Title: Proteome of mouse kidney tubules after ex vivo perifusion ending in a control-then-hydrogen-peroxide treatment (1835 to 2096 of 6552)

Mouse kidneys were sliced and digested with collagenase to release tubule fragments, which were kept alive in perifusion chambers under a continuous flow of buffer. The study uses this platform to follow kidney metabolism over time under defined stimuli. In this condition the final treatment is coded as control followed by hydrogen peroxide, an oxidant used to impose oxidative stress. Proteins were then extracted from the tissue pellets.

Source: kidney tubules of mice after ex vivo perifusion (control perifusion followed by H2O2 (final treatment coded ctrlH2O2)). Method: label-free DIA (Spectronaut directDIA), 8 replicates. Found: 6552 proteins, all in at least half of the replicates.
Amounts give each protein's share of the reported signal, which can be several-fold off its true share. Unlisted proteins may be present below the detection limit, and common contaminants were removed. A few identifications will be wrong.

Adsl – Adenylosuccinate lyase — 50 ppm
Septin6 – Septin-6 — 50 ppm
Ap3d1 – AP-3 complex subunit delta-1 — 49 ppm
Ace2 – Angiotensin-converting enzyme 2 — 49 ppm
Eif4b – Eukaryotic translation initiation factor 4B — 49 ppm
Cope – Coatomer subunit epsilon — 49 ppm
Mrpl41 – Large ribosomal subunit protein mL41 — 49 ppm
S100a13 – Protein S100-A13 — 49 ppm
Ivns1abp – Influenza virus NS1A-binding protein homolog — 49 ppm
Pcyox1 – Prenylcysteine oxidase 1 — 49 ppm
Qprt – Nicotinate-nucleotide pyrophosphorylase [carboxylating] — 49 ppm
Rab22a – Ras-related protein Rab-22A — 49 ppm
Lsm6 – U6 snRNA-associated Sm-like protein LSm6 — 49 ppm
Srp72 – Signal recognition particle subunit SRP72 — 49 ppm
Gfm2 – Ribosome-releasing factor 2, mitochondrial — 49 ppm
Tmlhe – Trimethyllysine dioxygenase, mitochondrial — 49 ppm
Guk1 – Guanylate kinase — 49 ppm
Col4a3 – Collagen alpha-3(IV) chain — 49 ppm
Cops4 – COP9 signalosome complex subunit 4 — 49 ppm
Ganc – Neutral alpha-glucosidase C — 49 ppm
Rangap1 – Ran GTPase-activating protein 1 — 49 ppm
Coro7 – Coronin-7 — 48 ppm
Vill – Villin-like protein — 48 ppm
Slc6a18 – Sodium-dependent neutral amino acid transporter B(0)AT3 — 48 ppm
Slc43a2 – Large neutral amino acids transporter small subunit 4 — 48 ppm
Sarnp – SAP domain-containing ribonucleoprotein — 48 ppm
Map4 – Microtubule-associated protein 4 — 48 ppm
Spryd4 – SPRY domain-containing protein 4 — 48 ppm
Eif3j1/Eif3j2 – Eukaryotic translation initiation factor 3 subunit J-A — 48 ppm
Dnajc12 – DnaJ homolog subfamily C member 12 — 48 ppm
Mvp – Major vault protein — 48 ppm
Nop56 – Nucleolar protein 56 — 48 ppm
Eif2s2 – Eukaryotic translation initiation factor 2 subunit 2 — 48 ppm
Mrpl27 – Large ribosomal subunit protein bL27m — 48 ppm
Dnaja2 – DnaJ homolog subfamily A member 2 — 48 ppm
Ncstn – Nicastrin — 48 ppm
Mrpl34 – Large ribosomal subunit protein bL34m — 48 ppm
G6pdx – Glucose-6-phosphate 1-dehydrogenase X — 48 ppm
Enpp6 – Glycerophosphocholine cholinephosphodiesterase ENPP6 — 48 ppm
Eefsec – Selenocysteine-specific elongation factor — 48 ppm
Mup8 – Major urinary protein 8 — 48 ppm
Wdr81 – WD repeat-containing protein 81 — 48 ppm
Tf – Serotransferrin — 48 ppm
Cstb – Cystatin-B — 48 ppm
Mrpl32 – Large ribosomal subunit protein bL32m — 48 ppm
Ist1 – IST1 homolog — 48 ppm
Ncor2 – Nuclear receptor corepressor 2 — 48 ppm
Aars1 – Alanine--tRNA ligase, cytoplasmic — 48 ppm
Arrb1 – Beta-arrestin-1 — 48 ppm
Scamp2 – Secretory carrier-associated membrane protein 2 — 48 ppm
Nap1l4 – Nucleosome assembly protein 1-like 4 — 47 ppm
Fkbp11 – Peptidyl-prolyl cis-trans isomerase FKBP11 — 47 ppm
Avl9 – Late secretory pathway protein AVL9 homolog — 47 ppm
Nedd8 – Ubiquitin-like protein NEDD8 — 47 ppm
Hars2 – Histidine--tRNA ligase, mitochondrial — 47 ppm
Mia2 – Melanoma inhibitory activity protein 2 — 47 ppm
Akr1b8 – Aldose reductase-related protein 2 — 47 ppm
Ergic2 – Endoplasmic reticulum-Golgi intermediate compartment protein 2 — 47 ppm
Iyd – Iodotyrosine deiodinase 1 — 47 ppm
Eps8 – Epidermal growth factor receptor kinase substrate 8 — 47 ppm
Slc22a5 – Organic cation/carnitine transporter 2 — 47 ppm
Asap2 – Arf-GAP with SH3 domain, ANK repeat and PH domain-containing protein 2 — 47 ppm
Tpt1 – Translationally-controlled tumor protein — 47 ppm
Htatip2 – Protein HTATIP2 — 47 ppm
Baiap2 – BAR/IMD domain-containing adapter protein 2 — 47 ppm
Mup3 – Major urinary protein 3 — 47 ppm
Tmt1a2 – Methyltransferase like 7A2 — 47 ppm
Ptges3 – Prostaglandin E synthase 3 — 47 ppm
Nudt7 – Peroxisomal coenzyme A diphosphatase NUDT7 — 47 ppm
Mcee – Methylmalonyl-CoA epimerase, mitochondrial — 47 ppm
Slc16a12 – Monocarboxylate transporter 12 — 47 ppm
G3bp1 – Ras GTPase-activating protein-binding protein 1 — 47 ppm
Gnai3 – Guanine nucleotide-binding protein G(i) subunit alpha-3 — 47 ppm
Ano6 – Anoctamin-6 — 47 ppm
Oxsr1 – Serine/threonine-protein kinase OSR1 — 47 ppm
Psmb8 – Proteasome subunit beta type-8 — 47 ppm
Clic5 – Chloride intracellular channel protein 5 — 47 ppm
Aup1 – Lipid droplet-regulating VLDL assembly factor AUP1 — 47 ppm
Emc8 – ER membrane protein complex subunit 8 — 47 ppm
Vps36 – Vacuolar protein-sorting-associated protein 36 — 47 ppm
Gna13 – Guanine nucleotide-binding protein subunit alpha-13 — 47 ppm
Vps4b – Vacuolar protein sorting-associated protein 4B — 47 ppm
Timm17b – Mitochondrial import inner membrane translocase subunit Tim17-B — 47 ppm
Sec13 – Protein SEC13 homolog — 47 ppm
Tpm2 – Tropomyosin beta chain — 46 ppm
Gusb – Beta-glucuronidase — 46 ppm
Dhrs7b – Dehydrogenase/reductase SDR family member 7B — 46 ppm
Fasn – Fatty acid synthase — 46 ppm
Coq10b – Coenzyme Q-binding protein COQ10 homolog B, mitochondrial — 46 ppm
Fastkd2 – FAST kinase domain-containing protein 2, mitochondrial — 46 ppm
Cdipt – CDP-diacylglycerol--inositol 3-phosphatidyltransferase — 46 ppm
Acbd3 – Golgi resident protein GCP60 — 46 ppm
Isoc2a – Isochorismatase domain-containing protein 2A — 46 ppm
Fam50a – Protein FAM50A — 46 ppm
Myo1a – Unconventional myosin-Ia — 46 ppm
Slc22a22 – Solute carrier family 22 member 22 — 46 ppm
Eftud2 – 116 kDa U5 small nuclear ribonucleoprotein component — 46 ppm
Tjp1 – Tight junction protein 1 — 46 ppm
Pycr2 – Pyrroline-5-carboxylate reductase 2 — 46 ppm
Stk24 – Serine/threonine-protein kinase 24 — 46 ppm
Prom1 – Prominin-1 — 46 ppm
Mri1 – Methylthioribose-1-phosphate isomerase — 46 ppm
Hgsnat – Heparan-alpha-glucosaminide N-acetyltransferase — 46 ppm
Eif3f – Eukaryotic translation initiation factor 3 subunit F — 46 ppm
Smarcc2 – SWI/SNF complex subunit SMARCC2 — 46 ppm
Spg7 – Mitochondrial inner membrane m-AAA protease component paraplegin — 46 ppm
Mt-Cyb – Cytochrome b — 46 ppm
Tfrc – Transferrin receptor protein 1 — 45 ppm
Myorg – Myogenesis-regulating glycosidase — 45 ppm
Htra2 – Serine protease HTRA2, mitochondrial — 45 ppm
Xpnpep3 – Xaa-Pro aminopeptidase 3 — 45 ppm
Gpm6a – Neuronal membrane glycoprotein M6-a — 45 ppm
Psat1 – Phosphoserine aminotransferase — 45 ppm
Surf1 – Surfeit locus protein 1 — 45 ppm
Eif3k – Eukaryotic translation initiation factor 3 subunit K — 45 ppm
Abcb10 – ATP-binding cassette sub-family B member 10, mitochondrial — 45 ppm
Krt8 – Keratin, type II cytoskeletal 8 — 45 ppm
Ppil1 – Peptidyl-prolyl cis-trans isomerase-like 1 — 45 ppm
Sec23b – Protein transport protein Sec23B — 45 ppm
Tpd52l2 – Tumor protein D54 — 45 ppm
Ttll12 – Tubulin--tyrosine ligase-like protein 12 — 45 ppm
Ces1e – Carboxylesterase 1E — 45 ppm
Pxmp4 – Peroxisomal membrane protein 4 — 45 ppm
Spag9 – C-Jun-amino-terminal kinase-interacting protein 4 — 45 ppm
Odr4 – Protein odr-4 homolog — 45 ppm
Eloc – Elongin-C — 45 ppm
Ormdl2 – ORM1-like protein 2 — 45 ppm
Mta2 – Metastasis-associated protein MTA2 — 45 ppm
Sf3a1 – Splicing factor 3A subunit 1 — 45 ppm
Diablo – Diablo IAP-binding mitochondrial protein — 45 ppm
Flad1 – FAD synthase — 44 ppm
Mpv17 – Mitochondrial inner membrane protein Mpv17 — 44 ppm
Chmp2b – Charged multivesicular body protein 2b — 44 ppm
Slc44a2 – Choline transporter-like protein 2 — 44 ppm
Eif2a – Eukaryotic translation initiation factor 2A — 44 ppm
Slc27a4 – Long-chain fatty acid transport protein 4 — 44 ppm
Mrpl58 – Large ribosomal subunit protein mL62 — 44 ppm
Prkaa2 – 5'-AMP-activated protein kinase catalytic subunit alpha-2 — 44 ppm
Fars2 – Phenylalanine--tRNA ligase, mitochondrial — 44 ppm
Psmd8 – 26S proteasome non-ATPase regulatory subunit 8 — 44 ppm
Eif2s3x – Eukaryotic translation initiation factor 2 subunit 3, X-linked — 44 ppm
Tial1 – Nucleolysin TIAR — 44 ppm
Alyref – THO complex subunit 4 — 44 ppm
Acin1 – Apoptotic chromatin condensation inducer in the nucleus — 44 ppm
Drg2 – Developmentally-regulated GTP-binding protein 2 — 44 ppm
Slc1a1 – Excitatory amino acid transporter 3 — 44 ppm
Cwc22 – Pre-mRNA-splicing factor CWC22 homolog — 44 ppm
Sec16a – Protein transport protein Sec16A — 44 ppm
Mrps17 – Small ribosomal subunit protein uS17m — 44 ppm
Rad23a – UV excision repair protein RAD23 homolog A — 44 ppm
Slc25a35 – Solute carrier family 25 member 35 — 44 ppm
Dync1i2 – Cytoplasmic dynein 1 intermediate chain 2 — 44 ppm
Agfg1 – Arf-GAP domain and FG repeat-containing protein 1 — 44 ppm
Bloc1s2 – Biogenesis of lysosome-related organelles complex 1 subunit 2 — 44 ppm
Spcs2 – Signal peptidase complex subunit 2 — 44 ppm
U2af2 – Splicing factor U2AF 65 kDa subunit — 44 ppm
Appl1 – DCC-interacting protein 13-alpha — 44 ppm
Pawr – PRKC apoptosis WT1 regulator protein — 44 ppm
Slc9a3 – Sodium/hydrogen exchanger 3 — 44 ppm
Mrps18b – Small ribosomal subunit protein mS40 — 44 ppm
Erc1 – ELKS/Rab6-interacting/CAST family member 1 — 44 ppm
Prmt5 – Protein arginine N-methyltransferase 5 — 43 ppm
Mrps21 – Small ribosomal subunit protein bS21m — 43 ppm
Srrm2 – Serine/arginine repetitive matrix protein 2 — 43 ppm
Ptges – Prostaglandin E synthase — 43 ppm
Sf3b3 – Splicing factor 3B subunit 3 — 43 ppm
Bola2 – BolA-like protein 2 — 43 ppm
Gak – Cyclin-G-associated kinase — 43 ppm
Lad1 – Ladinin-1 — 43 ppm
Pnpla6 – Patatin-like phospholipase domain-containing protein 6 — 43 ppm
Sptlc1 – Serine palmitoyltransferase 1 — 43 ppm
Elp1 – Elongator complex protein 1 — 43 ppm
Map2k6 – Dual specificity mitogen-activated protein kinase kinase 6 — 43 ppm
Snx27 – Sorting nexin-27 — 43 ppm
Scamp3 – Secretory carrier-associated membrane protein 3 — 43 ppm
Nucks1 – Nuclear ubiquitous casein and cyclin-dependent kinase substrate 1 — 43 ppm
Ewsr1 – RNA-binding protein EWS — 43 ppm
Trim28 – Transcription intermediary factor 1-beta — 43 ppm
H2-L – H-2 class I histocompatibility antigen, L-D alpha chain — 43 ppm
Serpinh1 – Serpin H1 — 43 ppm
Arpin – Arpin — 43 ppm
Lrrc8d – Volume-regulated anion channel subunit LRRC8D — 43 ppm
Vwa5a – von Willebrand factor A domain-containing protein 5A — 42 ppm
Tsr2 – Pre-rRNA-processing protein TSR2 homolog — 42 ppm
Actr10 – Actin-related protein 10 — 42 ppm
Csde1 – Cold shock domain-containing protein E1 — 42 ppm
Map1lc3b – Microtubule-associated protein 1 light chain 3 beta — 42 ppm
Aqp2 – Aquaporin-2 — 42 ppm
Chil3 – Chitinase-like protein 3 — 42 ppm
Plgrkt – Plasminogen receptor (KT) — 42 ppm
Tbc1d10a – TBC1 domain family member 10A — 42 ppm
Gopc – Golgi-associated PDZ and coiled-coil motif-containing protein — 42 ppm
Tmem214 – Transmembrane protein 214 — 42 ppm
Ube2i – SUMO-conjugating enzyme UBC9 — 42 ppm
Ehd2 – EH domain-containing protein 2 — 42 ppm
Cul2 – Cullin-2 — 42 ppm
Snrnp70 – U1 small nuclear ribonucleoprotein 70 kDa — 42 ppm
Snrnp200 – U5 small nuclear ribonucleoprotein 200 kDa helicase — 42 ppm
Emb – Embigin — 42 ppm
Gtf2i – General transcription factor II-I — 42 ppm
Lyrm2 – LYR motif-containing protein 2 — 42 ppm
Rragd – Ras-related GTP-binding protein D — 42 ppm
Anp32b – Acidic leucine-rich nuclear phosphoprotein 32 family member B — 42 ppm
Kif21a – Kinesin-like protein KIF21A — 42 ppm
Mtfr1l – Mitochondrial fission regulator 1-like — 42 ppm
Mrps14 – Small ribosomal subunit protein uS14m — 42 ppm
Afg1l – AFG1-like ATPase — 42 ppm
Tagln – Transgelin — 42 ppm
Gbe1 – 1,4-alpha-glucan-branching enzyme — 41 ppm
Mrpl1 – Large ribosomal subunit protein uL1m — 41 ppm
Myo18a – Unconventional myosin-XVIIIa — 41 ppm
Rps17 – Small ribosomal subunit protein eS17 — 41 ppm
Tjp2 – Tight junction protein 2 — 41 ppm
Sat2 – Thialysine N-epsilon-acetyltransferase — 41 ppm
Wdr91 – WD repeat-containing protein 91 — 41 ppm
Ppid – Peptidyl-prolyl cis-trans isomerase D — 41 ppm
Plaa – Phospholipase A-2-activating protein — 41 ppm
Glul – Glutamine synthetase — 41 ppm
Ctsb – Cathepsin B — 41 ppm
Cox15 – Heme A synthase COX15 — 41 ppm
Aprt – Adenine phosphoribosyltransferase — 41 ppm
Alg2 – Alpha-1,3/1,6-mannosyltransferase ALG2 — 41 ppm
Bckdk – Branched-chain alpha-ketoacid dehydrogenase kinase — 41 ppm
Acyp1 – Acylphosphatase-1 — 41 ppm
Snrpa – U1 small nuclear ribonucleoprotein A — 41 ppm
Wipi2 – WD repeat domain phosphoinositide-interacting protein 2 — 41 ppm
Coq6 – Ubiquinone biosynthesis monooxygenase COQ6, mitochondrial — 41 ppm
Ermp1 – Endoplasmic reticulum metallopeptidase 1 — 41 ppm
Opa3 – Optic atrophy 3 protein homolog — 41 ppm
Usp7 – Ubiquitin carboxyl-terminal hydrolase 7 — 40 ppm
Cdhr2 – Cadherin-related family member 2 — 40 ppm
Rbm39 – RNA-binding protein 39 — 40 ppm
Syngr2 – Synaptogyrin-2 — 40 ppm
Cyp2d26 – Cytochrome P450 2D26 — 40 ppm
Hspb1 – Heat shock protein beta-1 — 40 ppm
Bid – BH3-interacting domain death agonist — 40 ppm
Frmd8 – FERM domain-containing protein 8 — 40 ppm
Arl3 – ADP-ribosylation factor-like protein 3 — 40 ppm
Phgdh – D-3-phosphoglycerate dehydrogenase — 40 ppm
Ppp1r21 – Protein phosphatase 1 regulatory subunit 21 — 40 ppm
Tiprl – TIP41-like protein — 40 ppm
Znf207 – BUB3-interacting and GLEBS motif-containing protein ZNF207 — 40 ppm
Abce1 – ATP-binding cassette sub-family E member 1 — 40 ppm
Mrpl44 – Large ribosomal subunit protein mL44 — 40 ppm
Araf – Serine/threonine-protein kinase A-Raf — 40 ppm
Afdn – Afadin — 40 ppm
Myg1 – MYG1 exonuclease — 40 ppm
Blvrb – Flavin reductase (NADPH) — 39 ppm
Lmf1 – Lipase maturation factor 1 — 39 ppm
Sec23a – Protein transport protein Sec23A — 39 ppm
Lamtor3 – Ragulator complex protein LAMTOR3 — 39 ppm
Ctbp1 – C-terminal-binding protein 1 — 39 ppm
Son – Protein SON — 39 ppm
Hdac1 – Histone deacetylase 1 — 39 ppm
Eps15 – Epidermal growth factor receptor substrate 15 — 39 ppm
Smim8 – Small integral membrane protein 8 — 39 ppm
Snf8 – Vacuolar-sorting protein SNF8 — 39 ppm
Bcs1l – Mitochondrial chaperone BCS1 — 39 ppm
Rbpms2 – RNA-binding protein with multiple splicing 2 — 39 ppm
Pym1 – Partner of Y14 and mago — 39 ppm
Mrps12 – Small ribosomal subunit protein uS12m — 39 ppm
Gm56451 – Predicted gene, 56451 — 39 ppm